== TDA11 Topoisomerase I damage affected protein 11, Saccharomyces cerevisiae ==

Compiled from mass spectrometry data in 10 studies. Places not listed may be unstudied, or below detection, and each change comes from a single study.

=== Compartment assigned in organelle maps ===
• cytosol: yeast cells

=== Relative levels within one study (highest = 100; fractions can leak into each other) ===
• fractions of cultured cells: crude membranes 100, whole 57, ER membranes, Rtn1 immunoisolation 52, carbonate-washed membranes 13

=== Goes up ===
• ups1Δ vs wild type — Saccharomyces cerevisiae cells grown in synthetic complete glucose medium — 1.8-fold (n=4)
• 2 ug/ml tunicamycin (3 h) vs untreated — whole-cell homogenate of Saccharomyces cerevisiae (strain SSY122) cells grown in SCD medium — quantified only in tunicamycin (n=3)

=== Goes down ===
• 2 h recovery vs YPE growth, wild type — Saccharomyces cerevisiae cells — 1.6-fold (n=3)
• oleate vs glucose as carbon source — whole cells of Saccharomyces cerevisiae strain BY4741 — 1.5-fold (n=4)

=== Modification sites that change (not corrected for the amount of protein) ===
• S244 phosphorylation (P38854): nitrogen starvation vs exponential growth, wild type — Saccharomyces cerevisiae wild-type cells grown in synthetic dextrose complete medium — 2.5-fold higher (n=6)
• S244 phosphorylation (P38854): starvation vs exponential growth — Saccharomyces cerevisiae BY4741 cells — 3.5-fold lower (n=2)
• S263 phosphorylation (P38854): nocodazole mitotic arrest (90 min) vs early S-phase (30 min) after release from G1 — W303 Saccharomyces cerevisiae cells synchronized in G1 with alpha factor and released — 1.8-fold higher (n=3)
• S263 phosphorylation (P38854): heat shock vs exponential growth, both untreated — Saccharomyces cerevisiae cells grown in SD medium — 13-fold lower (n=3)
• S267 phosphorylation (P38854): nocodazole mitotic arrest (90 min) vs early S-phase (30 min) after release from G1 — W303 Saccharomyces cerevisiae cells synchronized in G1 with alpha factor and released — 2.6-fold higher (n=3)
• S267 phosphorylation (P38854): heat shock vs exponential growth, both untreated — Saccharomyces cerevisiae cells grown in SD medium — quantified only in exponential untreated (n=3)
• S267 phosphorylation (P38854): nitrogen starvation vs exponential growth, wild type — Saccharomyces cerevisiae wild-type cells grown in synthetic dextrose complete medium — 1.6-fold lower (n=6)
• S278 phosphorylation (P38854): nitrogen starvation vs exponential growth, wild type — Saccharomyces cerevisiae wild-type cells grown in synthetic dextrose complete medium — 1.8-fold higher (n=6)
• S286 phosphorylation (P38854): 8 days of starvation vs exponential growth, both untreated — Saccharomyces cerevisiae cells grown in SD medium — 2.4-fold higher (n=3)
• S29 phosphorylation (P38854): 8 days of starvation vs exponential growth, both untreated — Saccharomyces cerevisiae cells grown in SD medium — 7.5-fold lower (n=3)
• S42 phosphorylation (P38854): rapamycin for 1 h vs untreated, in npr1 deletion cells — Saccharomyces cerevisiae cells grown in synthetic dextrose complete medium — 1.9-fold lower (n=3)
• S42 phosphorylation (P38854): nitrogen starvation vs exponential growth, wild type — Saccharomyces cerevisiae wild-type cells grown in synthetic dextrose complete medium — 1.9-fold lower (n=6)
• S440 phosphorylation (P38854): starvation vs exponential growth — Saccharomyces cerevisiae BY4741 cells — 3-fold higher (n=2)
• S92 phosphorylation (P38854): 8 days of starvation vs exponential growth, both untreated — Saccharomyces cerevisiae cells grown in SD medium — 2.4-fold lower (n=3)
• T236 phosphorylation (P38854): nocodazole mitotic arrest (90 min) vs early S-phase (30 min) after release from G1 — W303 Saccharomyces cerevisiae cells synchronized in G1 with alpha factor and released — 1.9-fold higher (n=3)
• T236 phosphorylation (P38854): starvation vs exponential growth — Saccharomyces cerevisiae BY4741 cells — quantified only in Exponential (n=2)